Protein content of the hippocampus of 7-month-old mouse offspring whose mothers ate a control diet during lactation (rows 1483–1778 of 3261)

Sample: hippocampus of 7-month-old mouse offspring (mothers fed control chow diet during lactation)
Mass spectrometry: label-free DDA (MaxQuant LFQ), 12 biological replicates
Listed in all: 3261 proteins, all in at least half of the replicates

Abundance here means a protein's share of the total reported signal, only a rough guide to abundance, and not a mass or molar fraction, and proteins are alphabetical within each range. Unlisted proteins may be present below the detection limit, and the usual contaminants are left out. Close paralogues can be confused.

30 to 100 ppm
Abce1
Ablim1
Acaca
Acad8
Acadvl
Aco1
Acot9/Acot10
Actn2
Adcy9
Adissp
Adprh
Afg3l2
Agfg1
Agfg2
Agl
Aimp2
Akt3
Aldh1b1
Aldh3a2
Anxa11
Ap1g1
Arl6ip1
Armc1
Astn1
Atxn10
Bag6
Bcas1
Blvra
Blvrb
Bola2
Btbd17
Bub3
Cacna2d3
Cacnb1
Capn2
Capn5
Cat
Ccar2
Ccny
Ccsap
Celf1
Chl1
Chmp4b
Ckap5
Clec2l
Clic4
Clip2
Clpp
Cntnap2
Col4a1
Col4a2
Copa
Copz1
Coro7
Cpne1
Cpne7
Crtc1
Cryl1
Cspg5
Cttnbp2
Cul2
Cul5
Cyb5r1
Cyth2
Czib
Daglb
Dazap1
Dclk2
Dctn3
Dctn4
Ddost
Ddx17
Dock4
Dpp3
Dtd1
Dync1li2
Ecpas
Eif3a
Eif3c
Eif3e
Eif3f
Eif3m
Eif4e
Eif4g1
Eipr1
Elfn2
Elmo2
Enah
Enpp6
Eps15l1
Erlin2
Exog
Fahd1
Fam136a
Fdps
Fermt2
Fgf12
Fkbp3
Fkbp8
Fn3krp
Fth1
Fxyd6
Gaa
Gabbr1
Gabbr2
Gabrb1
Gclc
Gng7
Gorasp2
Gpc4
Gpx1
Grin2a
Gsn
Gspt1
Gss
Gstz1
H1-5
Hars1
Heatr5b
Hectd1
Hexb
Hmgcl
Hnrnpll
Hnrnpul1
Homer3
Hsd17b4
Hsd17b8
Hycc2
Ilf3
Iscu
Itm2c
Itpr1
Kars1
Kcnip4
Kcnma1
Kcnq2
Khdrbs1
Klc2
Kpna3
Kpna4
Lama5
Lamtor3
Lmnb2
Lrpap1
Lrrc47
M6pr
Macf1
Magi1
Map6d1
Mapk8ip3
Mark1
Mark2
Mcee
Mdp1
Mecr
Mfn2
Mlc1
Mpc1
Mpp3
Mpst
Mras
Mt3
Mtcl3
Mtfr1l
Myh14
Myo18a
Nadk2
Ndufaf4
Ndufv3
Nfu1
Nol3
Nomo1
Nova2
Nploc4
Nudc
Nudt21
Numbl
Ociad1
Oga
Opa3
Osbpl1a
Pacsin2
Pde1b
Pef1
Pfdn5
Pfdn6
Pgrmc2
Phactr1
Picalm
Pip4k2a
Pkp4
Plxna1
Ppfia2
Ppm1a
Ppm1f
Ppp1r1b
Ppp1r9a
Ppp2r5c
Ppp4r3b
Prepl
Prmt1
Prxl2b
Psmc3
Psmc4
Psmd8
Psph
Ptbp1
Ptbp2
Ptpra
Pycr2
Rab12
Rab21
Rab4b
Rab6a
Rab8a
Rabgap1l
Ralgapb
Rap1gap
Rasgrf2
Rbbp4
Rdh14
Rdx
Reep5
Relch
Rgs14
Rimbp2
Rpl32
Rpl35
Rpn1
Rps6ka2
S1pr1
Scg2
Scp2
Scrn3
Sdhd
Selenbp1/Selenbp2
Serbp1
Sez6l
Sh3gl1
Sh3glb1
Shank3
Shisa7
Slc12a2
Slc25a1
Slc25a46
Slc2a1
Slc4a1
Smarcc2/Smarcc1
Sms
Snph
Snx27
Snx30
Snx5
Snx6
Sorbs2
Sorcs2
Sptbn4
Stk24
Stx7
Stxbp5l
Stxbp6
Syt7
Tars1
Tbc1d10b
Tbcb
Tecpr1
Tfam
Timm50
Tmed10
Tmem30a
Tmpo
Tmx2
Tnik
Tnpo2
Tpd52
Tpd52l2
Trio
Tsc22d1
Tsfm
Tsg101
Tuba8
U2af2
Ube2k
Ube2v1
Ubl4a
Ufc1
Unc13a
Upf1
Uso1
Usp7
Vbp1
Vps52
Wasl
Wdr13
Wdr77
Wipi2